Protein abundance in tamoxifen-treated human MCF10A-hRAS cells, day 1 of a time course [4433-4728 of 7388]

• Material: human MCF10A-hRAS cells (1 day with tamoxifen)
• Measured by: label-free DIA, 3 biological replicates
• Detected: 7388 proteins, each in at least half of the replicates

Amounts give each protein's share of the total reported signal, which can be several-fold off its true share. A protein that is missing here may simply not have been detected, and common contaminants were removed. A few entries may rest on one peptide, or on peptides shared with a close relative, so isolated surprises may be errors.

4433. MRPS14 (Small ribosomal subunit protein uS14m) [O60783]; 6.9 ppm
4434. PRSS8 (Prostasin) [Q16651]; 6.9 ppm
4435. NRP1 (Neuropilin-1) [O14786]; 6.9 ppm
4436. CCDC12 (Coiled-coil domain-containing protein 12) [Q8WUD4]; 6.8 ppm
4437. CRELD2 (Protein disulfide isomerase CRELD2) [Q6UXH1]; 6.8 ppm
4438. RABL3 (Rab-like protein 3) [Q5HYI8]; 6.8 ppm
4439. KCTD12 (BTB/POZ domain-containing protein KCTD12) [Q96CX2]; 6.8 ppm
4440. FRMD6 (FERM domain-containing protein 6) [Q96NE9]; 6.8 ppm
4441. PCBD2 (Pterin-4-alpha-carbinolamine dehydratase 2) [Q9H0N5]; 6.8 ppm
4442. GINS2 (DNA replication complex GINS protein PSF2) [Q9Y248]; 6.8 ppm
4443. GALM (Galactose mutarotase) [Q96C23]; 6.8 ppm
4444. CWC15 (Spliceosome-associated protein CWC15 homolog) [Q9P013]; 6.8 ppm
4445. MRPL33 (Large ribosomal subunit protein bL33m) [O75394]; 6.8 ppm
4446. SLC43A3 (Equilibrative nucleobase transporter 1) [Q8NBI5]; 6.8 ppm
4447. GRAMD4 (GRAM domain-containing protein 4) [Q6IC98]; 6.8 ppm
4448. VASN (Vasorin) [Q6EMK4]; 6.8 ppm
4449. PHC3 (Polyhomeotic-like protein 3) [Q8NDX5]; 6.8 ppm
4450. ATP6V0A2 (V-type proton ATPase 116 kDa subunit a 2) [Q9Y487]; 6.8 ppm
4451. TFAP2C (Transcription factor AP-2 gamma) [Q92754]; 6.8 ppm
4452. MICU1 (Calcium uptake protein 1, mitochondrial) [Q9BPX6]; 6.8 ppm
4453. PAAF1 (Proteasomal ATPase-associated factor 1) [Q9BRP4]; 6.8 ppm
4454. OTUD4 (OTU domain-containing protein 4) [Q01804]; 6.8 ppm
4455. CDK5RAP1 (Mitochondrial tRNA methylthiotransferase CDK5RAP1) [Q96SZ6]; 6.8 ppm
4456. GTF2A1 (Transcription initiation factor IIA subunit 1) [P52655]; 6.8 ppm
4457. TMEM14C (Transmembrane protein 14C) [Q9P0S9]; 6.7 ppm
4458. EI24 (Etoposide-induced protein 2.4 homolog) [O14681]; 6.7 ppm
4459. YTHDC1 (YTH domain-containing protein 1) [Q96MU7]; 6.7 ppm
4460. SMDT1 (Essential MCU regulator, mitochondrial) [Q9H4I9]; 6.7 ppm
4461. LCMT2 (tRNA wybutosine-synthesizing protein 4) [O60294]; 6.7 ppm
4462. VMA12 (Vacuolar ATPase assembly protein VMA12) [Q8N511]; 6.7 ppm
4463. VPS26C (Vacuolar protein sorting-associated protein 26C) [O14972]; 6.7 ppm
4464. ALS2CL (ALS2 C-terminal-like protein) [Q60I27]; 6.7 ppm
4465. CALCOCO1 (Calcium-binding and coiled-coil domain-containing protein 1) [Q9P1Z2]; 6.7 ppm
4466. POLR1F (DNA-directed RNA polymerase I subunit RPA43) [Q3B726]; 6.7 ppm
4467. KCNN4 (Intermediate conductance calcium-activated potassium channel protein 4) [O15554]; 6.7 ppm
4468. DCTN5 (Dynactin subunit 5) [Q9BTE1]; 6.6 ppm
4469. MT-ND1 (NADH-ubiquinone oxidoreductase chain 1) [P03886]; 6.6 ppm
4470. EPM2AIP1 (EPM2A-interacting protein 1) [Q7L775]; 6.6 ppm
4471. KIF14 (Kinesin-like protein KIF14) [Q15058]; 6.6 ppm
4472. COQ8B (Atypical kinase COQ8B, mitochondrial) [Q96D53]; 6.6 ppm
4473. ECE1 (Endothelin-converting enzyme 1) [P42892]; 6.6 ppm
4474. TMT1A (Thiol S-methyltransferase TMT1A) [Q9H8H3]; 6.6 ppm
4475. CLCN7 (H(+)/Cl(-) exchange transporter 7) [P51798]; 6.6 ppm
4476. FARS2 (Phenylalanine--tRNA ligase, mitochondrial) [O95363]; 6.6 ppm
4477. ELF1 (ETS-related transcription factor Elf-1) [P32519]; 6.6 ppm
4478. ACAD8 (Isobutyryl-CoA dehydrogenase, mitochondrial) [Q9UKU7]; 6.6 ppm
4479. DERL2 (Derlin-2) [Q9GZP9]; 6.6 ppm
4480. EPB41 (Protein 4.1) [P11171]; 6.6 ppm
4481. ANXA13 (Annexin A13) [P27216]; 6.6 ppm
4482. LPIN3 (Phosphatidate phosphatase LPIN3) [Q9BQK8]; 6.6 ppm
4483. EEF2K (Eukaryotic elongation factor 2 kinase) [O00418]; 6.6 ppm
4484. GIT2 (ARF GTPase-activating protein GIT2) [Q14161]; 6.6 ppm
4485. LPIN1 (Phosphatidate phosphatase LPIN1) [Q14693]; 6.6 ppm
4486. LIMCH1 (LIM and calponin homology domains-containing protein 1) [Q9UPQ0]; 6.6 ppm
4487. BIN1 (Myc box-dependent-interacting protein 1) [O00499]; 6.6 ppm
4488. VPS13A (Intermembrane lipid transfer protein VPS13A) [Q96RL7]; 6.6 ppm
4489. TBC1D10A (TBC1 domain family member 10A) [Q9BXI6]; 6.6 ppm
4490. GTPBP6 (Putative GTP-binding protein 6) [O43824]; 6.5 ppm
4491. FRG1 (Protein FRG1) [Q14331]; 6.5 ppm
4492. MKNK1 (MAP kinase-interacting serine/threonine-protein kinase 1) [Q9BUB5]; 6.5 ppm
4493. RTN4 (Reticulon) [F8W914]; 6.5 ppm
4494. ATRN (Attractin) [O75882]; 6.5 ppm
4495. DCBLD1 (Discoidin, CUB and LCCL domain-containing protein 1) [Q8N8Z6]; 6.5 ppm
4496. MED4 (Mediator of RNA polymerase II transcription subunit 4) [Q9NPJ6]; 6.5 ppm
4497. ANAPC2 (Anaphase-promoting complex subunit 2) [Q9UJX6]; 6.5 ppm
4498. GLRX2 (Glutaredoxin-2, mitochondrial) [Q9NS18]; 6.5 ppm
4499. LCP1 (Plastin-2) [P13796]; 6.5 ppm
4500. MPHOSPH8 (M-phase phosphoprotein 8) [Q99549]; 6.5 ppm
4501. MIEF1 (Mitochondrial ribosome and complex I assembly factor AltMIEF1) [L0R8F8]; 6.5 ppm
4502. WBP2 (WW domain-binding protein 2) [Q969T9]; 6.5 ppm
4503. MAGI3 (Membrane-associated guanylate kinase, WW and PDZ domain-containing protein 3) [Q5TCQ9]; 6.5 ppm
4504. DAB2IP (Disabled homolog 2-interacting protein) [Q5VWQ8]; 6.5 ppm
4505. MAGOH (Protein mago nashi homolog) [P61326]; 6.5 ppm
4506. SACS (Sacsin) [Q9NZJ4]; 6.5 ppm
4507. PDZD11 (PDZ domain-containing protein 11) [Q5EBL8]; 6.5 ppm
4508. RNF2 (E3 ubiquitin-protein ligase RING2) [Q99496]; 6.5 ppm
4509. RAMAC (RNA guanine-N7 methyltransferase activating subunit) [Q9BTL3]; 6.5 ppm
4510. SLC1A7 (Excitatory amino acid transporter 5) [O00341]; 6.5 ppm
4511. GTF2H4 (General transcription factor IIH subunit 4) [Q92759]; 6.5 ppm
4512. TASOR (Protein TASOR) [Q9UK61]; 6.4 ppm
4513. PRNP (Major prion protein) [P04156]; 6.4 ppm
4514. RHOT1 (Mitochondrial Rho GTPase 1) [Q8IXI2]; 6.4 ppm
4515. CBX4 (E3 SUMO-protein ligase CBX4) [O00257]; 6.4 ppm
4516. ARK2N (Protein ARK2N) [Q96B23]; 6.4 ppm
4517. ALAD (Delta-aminolevulinic acid dehydratase) [P13716]; 6.4 ppm
4518. SHROOM3 (Protein Shroom3) [Q8TF72]; 6.4 ppm
4519. CTU2 (Cytoplasmic tRNA 2-thiolation protein 2) [Q2VPK5]; 6.4 ppm
4520. PDXP (Chronophin) [Q96GD0]; 6.4 ppm
4521. CDC34 (Ubiquitin-conjugating enzyme E2 R1) [P49427]; 6.4 ppm
4522. MBOAT2 (Membrane-bound glycerophospholipid O-acyltransferase 2) [Q6ZWT7]; 6.4 ppm
4523. SULT2B1 (Sulfotransferase 2B1) [O00204]; 6.4 ppm
4524. DDHD2 (Triacylglycerol hydrolase DDHD2) [O94830]; 6.4 ppm
4525. MED14 (Mediator of RNA polymerase II transcription subunit 14) [O60244]; 6.4 ppm
4526. YTHDF1 (YTH domain-containing family protein 1) [Q9BYJ9]; 6.4 ppm
4527. MGMT (Methylated-DNA--protein-cysteine methyltransferase) [P16455]; 6.4 ppm
4528. BOD1 (Biorientation of chromosomes in cell division protein 1) [Q96IK1]; 6.4 ppm
4529. TXNIP (Thioredoxin-interacting protein) [Q9H3M7]; 6.4 ppm
4530. POLR2L (DNA-directed RNA polymerases I, II, and III subunit RPABC5) [P62875]; 6.4 ppm
4531. MARCHF5 (E3 ubiquitin-protein ligase MARCHF5) [Q9NX47]; 6.4 ppm
4532. FREM2 (FRAS1-related extracellular matrix protein 2) [Q5SZK8]; 6.4 ppm
4533. OSBPL5 (Oxysterol-binding protein-related protein 5) [Q9H0X9]; 6.4 ppm
4534. ZNFX1 (NFX1-type zinc finger-containing protein 1) [Q9P2E3]; 6.3 ppm
4535. LGALS7 (Galectin-7) [P47929]; 6.3 ppm
4536. MAP2K7 (Dual specificity mitogen-activated protein kinase kinase 7) [O14733]; 6.3 ppm
4537. SLC39A10 (Zinc transporter ZIP10) [Q9ULF5]; 6.3 ppm
4538. HSDL1 (Inactive hydroxysteroid dehydrogenase-like protein 1) [Q3SXM5]; 6.3 ppm
4539. COQ8A (Atypical kinase COQ8A, mitochondrial) [Q8NI60]; 6.3 ppm
4540. POLR3F (DNA-directed RNA polymerase III subunit RPC6) [Q9H1D9]; 6.3 ppm
4541. GATD1 (Glutamine amidotransferase-like class 1 domain-containing protein 1) [Q8NB37]; 6.3 ppm
4542. HGFAC (Hepatocyte growth factor activator serine protease) [Q04756]; 6.3 ppm
4543. CHTF18 (Chromosome transmission fidelity protein 18 homolog) [Q8WVB6]; 6.3 ppm
4544. DYSF (Dysferlin) [O75923]; 6.3 ppm
4545. BAG1 (BAG family molecular chaperone regulator 1) [Q99933]; 6.3 ppm
4546. ODR4 (Protein odr-4 homolog) [Q5SWX8]; 6.3 ppm
4547. RMND1 (Required for meiotic nuclear division protein 1 homolog) [Q9NWS8]; 6.3 ppm
4548. SFSWAP (Splicing factor, suppressor of white-apricot homolog) [Q12872]; 6.3 ppm
4549. TMEM50A (Transmembrane protein 50A) [O95807]; 6.3 ppm
4550. GSKIP (GSK3B-interacting protein) [Q9P0R6]; 6.3 ppm
4551. ABCA12 (Glucosylceramide transporter ABCA12) [Q86UK0]; 6.2 ppm
4552. MPHOSPH6 (M-phase phosphoprotein 6) [Q99547]; 6.2 ppm
4553. RPP14 (Ribonuclease P protein subunit p14) [O95059]; 6.2 ppm
4554. RIOK3 (Serine/threonine-protein kinase RIO3) [O14730]; 6.2 ppm
4555. RHOD (Rho-related GTP-binding protein RhoD) [O00212]; 6.2 ppm
4556. ANKRD52 (Serine/threonine-protein phosphatase 6 regulatory ankyrin repeat subunit C) [Q8NB46]; 6.2 ppm
4557. KTI12 (Protein KTI12 homolog) [Q96EK9]; 6.2 ppm
4558. RABEPK (Rab9 effector protein with kelch motifs) [Q7Z6M1]; 6.2 ppm
4559. TRAPPC11 (Trafficking protein particle complex subunit 11) [Q7Z392]; 6.2 ppm
4560. KIF20A (Kinesin-like protein KIF20A) [O95235]; 6.2 ppm
4561. CNOT8 (CCR4-NOT transcription complex subunit 8) [Q9UFF9]; 6.2 ppm
4562. CDC42SE2 (CDC42 small effector protein 2) [Q9NRR3]; 6.2 ppm
4563. B2M (Beta-2-microglobulin) [P61769]; 6.2 ppm
4564. GABPA (GA-binding protein alpha chain) [Q06546]; 6.2 ppm
4565. PLCD1 (1-phosphatidylinositol 4,5-bisphosphate phosphodiesterase delta-1) [P51178]; 6.2 ppm
4566. COQ7 (NADPH-dependent 3-demethoxyubiquinone 3-hydroxylase, mitochondrial) [Q99807]; 6.2 ppm
4567. TAF9 (Transcription initiation factor TFIID subunit 9) [Q16594]; 6.2 ppm
4568. TOR3A (Torsin-3A) [Q9H497]; 6.2 ppm
4569. WDR45B (WD repeat domain phosphoinositide-interacting protein 3) [Q5MNZ6]; 6.2 ppm
4570. COPS7B (COP9 signalosome complex subunit 7b) [Q9H9Q2]; 6.2 ppm
4571. FHIP2A (FHF complex subunit HOOK interacting protein 2A) [Q5W0V3]; 6.2 ppm
4572. SETDB1 (Histone-lysine N-methyltransferase SETDB1) [Q15047]; 6.2 ppm
4573. UBP1 (Upstream-binding protein 1) [Q9NZI7]; 6.2 ppm
4574. OSBPL1A (Oxysterol-binding protein-related protein 1) [Q9BXW6]; 6.2 ppm
4575. GALNT4 (Polypeptide N-acetylgalactosaminyltransferase 4) [Q8N4A0]; 6.1 ppm
4576. ADAP1 (Arf-GAP with dual PH domain-containing protein 1) [O75689]; 6.1 ppm
4577. TMEM201 (Transmembrane protein 201) [Q5SNT2]; 6.1 ppm
4578. GAMT (Guanidinoacetate N-methyltransferase) [Q14353]; 6.1 ppm
4579. MED24 (Mediator of RNA polymerase II transcription subunit 24) [O75448]; 6.1 ppm
4580. BUD23 (18S rRNA (guanine-N(7))-methyltransferase) [O43709]; 6.1 ppm
4581. DHX33 (ATP-dependent RNA helicase DHX33) [Q9H6R0]; 6.1 ppm
4582. TAOK1 (Serine/threonine-protein kinase TAO1) [Q7L7X3]; 6.1 ppm
4583. ZC3HAV1L (Zinc finger CCCH-type antiviral protein 1-like) [Q96H79]; 6.1 ppm
4584. SYNRG (Synergin gamma) [Q9UMZ2]; 6.1 ppm
4585. OXR1 (Oxidation resistance protein 1) [Q8N573]; 6.1 ppm
4586. ALG13 (UDP-N-acetylglucosamine transferase subunit ALG13) [Q9NP73]; 6.1 ppm
4587. CDK17 (Cyclin-dependent kinase 17) [Q00537]; 6.1 ppm
4588. RANBP9 (Ran-binding protein 9) [Q96S59]; 6.1 ppm
4589. FAM83G (Protein FAM83G) [A6ND36]; 6 ppm
4590. ASDURF (ASNSD1 upstream open reading frame protein) [L0R819]; 6 ppm
4591. TMEM65 (Transmembrane protein 65) [Q6PI78]; 6 ppm
4592. GLE1 (mRNA export factor GLE1) [Q53GS7]; 6 ppm
4593. VPS39 (Vam6/Vps39-like protein) [Q96JC1]; 6 ppm
4594. LIPA (Lysosomal acid lipase/cholesteryl ester hydrolase) [P38571]; 6 ppm
4595. SEC62 (Translocation protein SEC62) [Q99442]; 6 ppm
4596. FGF2 (Fibroblast growth factor 2) [P09038]; 6 ppm
4597. NPC2 (NPC intracellular cholesterol transporter 2) [P61916]; 6 ppm
4598. TMEM161A (Transmembrane protein 161A) [Q9NX61]; 6 ppm
4599. PHF23 (PHD finger protein 23) [Q9BUL5]; 6 ppm
4600. TUT1 (Speckle targeted PIP5K1A-regulated poly(A) polymerase) [Q9H6E5]; 6 ppm
4601. OTULIN (Ubiquitin thioesterase otulin) [Q96BN8]; 6 ppm
4602. POU2F1 (POU domain, class 2, transcription factor 1) [P14859]; 6 ppm
4603. CRIP2 (Cysteine-rich protein 2) [P52943]; 6 ppm
4604. PECR (Peroxisomal trans-2-enoyl-CoA reductase) [Q9BY49]; 6 ppm
4605. MELTF (Melanotransferrin) [P08582]; 6 ppm
4606. GDAP1 (Ganglioside-induced differentiation-associated protein 1) [Q8TB36]; 6 ppm
4607. PDE4DIP (Myomegalin) [E9PQG4]; 6 ppm
4608. ARHGEF18 (Rho guanine nucleotide exchange factor 18) [Q6ZSZ5]; 6 ppm
4609. FUCA2 (Plasma alpha-L-fucosidase) [Q9BTY2]; 6 ppm
4610. KDM5B (Lysine-specific demethylase 5B) [Q9UGL1]; 5.9 ppm
4611. GINS4 (DNA replication complex GINS protein SLD5) [Q9BRT9]; 5.9 ppm
4612. MRFAP1 (MORF4 family-associated protein 1) [Q9Y605]; 5.9 ppm
4613. TMX4 (Thioredoxin-related transmembrane protein 4) [Q9H1E5]; 5.9 ppm
4614. CHUK (Inhibitor of nuclear factor kappa-B kinase subunit alpha) [O15111]; 5.9 ppm
4615. ZKSCAN8 (Zinc finger protein with KRAB and SCAN domains 8) [Q15776]; 5.9 ppm
4616. MED20 (Mediator of RNA polymerase II transcription subunit 20) [Q9H944]; 5.9 ppm
4617. NEK9 (Serine/threonine-protein kinase Nek9) [Q8TD19]; 5.9 ppm
4618. SMG7 (Nonsense-mediated mRNA decay factor SMG7) [Q92540]; 5.9 ppm
4619. FMC1 (Protein FMC1 homolog) [Q96HJ9]; 5.9 ppm
4620. PDCD2 (Programmed cell death protein 2) [Q16342]; 5.9 ppm
4621. RABAC1 (Prenylated Rab acceptor protein 1) [Q9UI14]; 5.9 ppm
4622. ADD3 (Gamma-adducin) [Q9UEY8]; 5.9 ppm
4623. GSTM3 (Glutathione S-transferase Mu 3) [P21266]; 5.9 ppm
4624. AGPAT3 (1-acyl-sn-glycerol-3-phosphate acyltransferase gamma) [Q9NRZ7]; 5.9 ppm
4625. ZNF148 (Zinc finger protein 148) [Q9UQR1]; 5.9 ppm
4626. CDS2 (Phosphatidate cytidylyltransferase 2) [O95674]; 5.9 ppm
4627. SULT1E1 (Sulfotransferase 1E1) [P49888]; 5.9 ppm
4628. CDC16 (Cell division cycle protein 16 homolog) [Q13042]; 5.9 ppm
4629. RRM2 (Ribonucleoside-diphosphate reductase subunit M2) [P31350]; 5.9 ppm
4630. FZD6 (Frizzled-6) [O60353]; 5.9 ppm
4631. MORF4L1 (Mortality factor 4-like protein 1) [B3KTM8]; 5.8 ppm
4632. NAXD (ATP-dependent (S)-NAD(P)H-hydrate dehydratase) [Q8IW45]; 5.8 ppm
4633. YIPF5 (Protein YIPF5) [Q969M3]; 5.8 ppm
4634. GMIP (GEM-interacting protein) [Q9P107]; 5.8 ppm
4635. NFYA (Nuclear transcription factor Y subunit alpha) [P23511]; 5.8 ppm
4636. ITFG1 (T-cell immunomodulatory protein) [Q8TB96]; 5.8 ppm
4637. PRMT7 (Protein arginine N-methyltransferase 7) [Q9NVM4]; 5.8 ppm
4638. DTD2 (D-aminoacyl-tRNA deacylase 2) [Q96FN9]; 5.8 ppm
4639. PIP4K2A (Phosphatidylinositol 5-phosphate 4-kinase type-2 alpha) [P48426]; 5.8 ppm
4640. KIFAP3 (Kinesin-associated protein 3) [Q92845]; 5.8 ppm
4641. DHRS1 (Dehydrogenase/reductase SDR family member 1) [Q96LJ7]; 5.8 ppm
4642. EP300 (Histone acetyltransferase p300) [Q09472]; 5.8 ppm
4643. ZNF800 (Zinc finger protein 800) [Q2TB10]; 5.8 ppm
4644. GSE1 (Genetic suppressor element 1) [Q14687]; 5.8 ppm
4645. GPX8 (Probable glutathione peroxidase 8) [Q8TED1]; 5.8 ppm
4646. GTF2E1 (General transcription factor IIE subunit 1) [P29083]; 5.8 ppm
4647. MTO1 (5-taurinomethyluridine-[tRNA] synthase subunit MTO1, mitochondrial) [Q9Y2Z2]; 5.8 ppm
4648. RUSF1 (RUS family member 1) [Q96GQ5]; 5.8 ppm
4649. CKS2 (Cyclin-dependent kinases regulatory subunit 2) [P33552]; 5.8 ppm
4650. ZBTB7A (Zinc finger and BTB domain-containing protein 7A) [O95365]; 5.8 ppm
4651. ATRIP (ATR-interacting protein) [Q8WXE1]; 5.7 ppm
4652. INTS8 (Integrator complex subunit 8) [Q75QN2]; 5.7 ppm
4653. DNAJC21 (DnaJ homolog subfamily C member 21) [Q5F1R6]; 5.7 ppm
4654. ROBO1 (Roundabout homolog 1) [Q9Y6N7]; 5.7 ppm
4655. SUMO4 (Small ubiquitin-related modifier 4) [Q6EEV6]; 5.7 ppm
4656. TRMT11 (tRNA (guanine(10)-N(2))-methyltransferase TRMT11) [Q7Z4G4]; 5.7 ppm
4657. SMARCAD1 (SWI/SNF-related matrix-associated actin-dependent regulator of chromatin subfamily A containing DEAD/H box 1) [Q9H4L7]; 5.7 ppm
4658. ADAM17 (Disintegrin and metalloproteinase domain-containing protein 17) [P78536]; 5.7 ppm
4659. BUB1B (Mitotic checkpoint serine/threonine-protein kinase BUB1 beta) [O60566]; 5.7 ppm
4660. TTC5 (Tetratricopeptide repeat protein 5) [Q8N0Z6]; 5.7 ppm
4661. MLF2 (Myeloid leukemia factor 2) [Q15773]; 5.7 ppm
4662. ICMT (Protein-S-isoprenylcysteine O-methyltransferase) [O60725]; 5.7 ppm
4663. SLC25A17 (Peroxisomal membrane protein PMP34) [O43808]; 5.7 ppm
4664. MIEN1 (Migration and invasion enhancer 1) [Q9BRT3]; 5.7 ppm
4665. SMAD5 (Mothers against decapentaplegic homolog 5) [Q99717]; 5.6 ppm
4666. HELZ2 (3'-5' exoribonuclease HELZ2) [Q9BYK8]; 5.6 ppm
4667. MRPL35 (Large ribosomal subunit protein bL35m) [Q9NZE8]; 5.6 ppm
4668. CRADD (Death domain-containing protein CRADD) [P78560]; 5.6 ppm
4669. LACTB (Serine beta-lactamase-like protein LACTB, mitochondrial) [P83111]; 5.6 ppm
4670. TTC9C (Tetratricopeptide repeat protein 9C) [Q8N5M4]; 5.6 ppm
4671. AGPAT2 (1-acyl-sn-glycerol-3-phosphate acyltransferase beta) [O15120]; 5.6 ppm
4672. SIGMAR1 (Sigma non-opioid intracellular receptor 1) [Q99720]; 5.6 ppm
4673. YY1 (Transcriptional repressor protein YY1) [P25490]; 5.6 ppm
4674. ZNHIT6 (Box C/D snoRNA protein 1) [Q9NWK9]; 5.6 ppm
4675. ULK3 (Serine/threonine-protein kinase ULK3) [Q6PHR2]; 5.6 ppm
4676. MT-ND4 (NADH-ubiquinone oxidoreductase chain 4) [P03905]; 5.6 ppm
4677. RPUSD2 (Pseudouridylate synthase RPUSD2) [Q8IZ73]; 5.6 ppm
4678. ARGLU1 (Arginine and glutamate-rich protein 1) [Q9NWB6]; 5.6 ppm
4679. CHCHD6 (MICOS complex subunit MIC25) [Q9BRQ6]; 5.6 ppm
4680. TMEM63B (Mechanosensitive cation channel TMEM63B) [Q5T3F8]; 5.6 ppm
4681. SZRD1 (SUZ RNA-binding domain-containing) [Q7Z422]; 5.6 ppm
4682. SRR (Serine racemase) [Q9GZT4]; 5.6 ppm
4683. TIMP1 (Metalloproteinase inhibitor 1) [P01033]; 5.6 ppm
4684. PRIM2 (DNA primase large subunit) [P49643]; 5.6 ppm
4685. PTPMT1 (Phosphatidylglycerophosphatase and protein-tyrosine phosphatase 1) [Q8WUK0]; 5.6 ppm
4686. USP22 (Ubiquitin carboxyl-terminal hydrolase 22) [Q9UPT9]; 5.6 ppm
4687. CRABP2 (Cellular retinoic acid-binding protein 2) [P29373]; 5.6 ppm
4688. C1orf122 (Uncharacterized protein C1orf122) [Q6ZSJ8]; 5.6 ppm
4689. HS1BP3 (HCLS1-binding protein 3) [Q53T59]; 5.6 ppm
4690. STING1 (Stimulator of interferon genes protein) [Q86WV6]; 5.6 ppm
4691. LGALS3BP (Galectin-3-binding protein) [Q08380]; 5.5 ppm
4692. ARMH3 (Armadillo-like helical domain-containing protein 3) [Q5T2E6]; 5.5 ppm
4693. OTUD7B (OTU domain-containing protein 7B) [Q6GQQ9]; 5.5 ppm
4694. RAB23 (Ras-related protein Rab-23) [Q9ULC3]; 5.5 ppm
4695. FOCAD (Focadhesin) [Q5VW36]; 5.5 ppm
4696. STX8 (Syntaxin-8) [Q9UNK0]; 5.5 ppm
4697. QRSL1 (Glutamyl-tRNA(Gln) amidotransferase subunit A, mitochondrial) [Q9H0R6]; 5.5 ppm
4698. MTMR12 (Myotubularin-related protein 12) [Q9C0I1]; 5.5 ppm
4699. NDUFA3 (NADH dehydrogenase [ubiquinone] 1 alpha subcomplex subunit 3) [O95167]; 5.5 ppm
4700. REEP4 (Receptor expression-enhancing protein 4) [Q9H6H4]; 5.5 ppm
4701. SRP19 (Signal recognition particle 19 kDa protein) [P09132]; 5.5 ppm
4702. RAD51C (DNA repair protein RAD51 homolog 3) [O43502]; 5.5 ppm
4703. RNF114 (E3 ubiquitin-protein ligase RNF114) [Q9Y508]; 5.5 ppm
4704. RICTOR (Rapamycin-insensitive companion of mTOR) [Q6R327]; 5.5 ppm
4705. SEMA4C (Semaphorin-4C) [Q9C0C4]; 5.5 ppm
4706. C2CD5 (C2 domain-containing protein 5) [Q86YS7]; 5.5 ppm
4707. PPIL2 (RING-type E3 ubiquitin-protein ligase PPIL2) [Q13356]; 5.5 ppm
4708. DUSP14 (Dual specificity protein phosphatase 14) [O95147]; 5.5 ppm
4709. DCAKD (Dephospho-CoA kinase domain-containing protein) [Q8WVC6]; 5.5 ppm
4710. RILPL1 (RILP-like protein 1) [Q5EBL4]; 5.4 ppm
4711. HLCS (Biotin--protein ligase) [P50747]; 5.4 ppm
4712. PSMG4 (Proteasome assembly chaperone 4) [Q5JS54]; 5.4 ppm
4713. INTS7 (Integrator complex subunit 7) [Q9NVH2]; 5.4 ppm
4714. PPHLN1 (Periphilin-1) [F8W0Q9]; 5.4 ppm
4715. AKTIP (AKT-interacting protein) [Q9H8T0]; 5.4 ppm
4716. SLC9A1 (Sodium/hydrogen exchanger 1) [P19634]; 5.4 ppm
4717. CLN5 (Bis(monoacylglycero)phosphate synthase CLN5) [O75503]; 5.4 ppm
4718. PUM2 (Pumilio homolog 2) [A0A0C4DG68]; 5.4 ppm
4719. SLC12A9 (Solute carrier family 12 member 9) [Q9BXP2]; 5.4 ppm
4720. MARCKSL1 (MARCKS-related protein) [P49006]; 5.4 ppm
4721. FUNDC2 (FUN14 domain-containing protein 2) [Q9BWH2]; 5.4 ppm
4722. NRP2 (Neuropilin-2) [O60462]; 5.4 ppm
4723. TDRKH (Tudor and KH domain-containing protein) [Q9Y2W6]; 5.4 ppm
4724. CIAO2A (Cytosolic iron-sulfur assembly component 2A) [Q9H5X1]; 5.4 ppm
4725. TRAPPC2/TRAPPC2B (Trafficking protein particle complex subunit 2) [P0DI81]; 5.4 ppm
4726. AP4M1 (AP-4 complex subunit mu-1) [O00189]; 5.4 ppm
4727. RNF13 (E3 ubiquitin-protein ligase RNF13) [O43567]; 5.4 ppm
4728. COMTD1 (Catechol O-methyltransferase domain-containing protein 1) [Q86VU5]; 5.4 ppm